Trypanosoma cruzi Tc00.1047053503975.100 – Present in the outer mitochondrial membrane proteome 22

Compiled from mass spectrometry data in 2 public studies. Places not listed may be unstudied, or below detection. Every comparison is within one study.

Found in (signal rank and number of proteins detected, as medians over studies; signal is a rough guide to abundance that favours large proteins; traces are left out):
* cultured cells  rank 960 of 1900 (1 study)
* epimastigotes  rank 2100 of 7500 (1 study)
* trypomastigotes  rank 2200 of 3400 (1 study)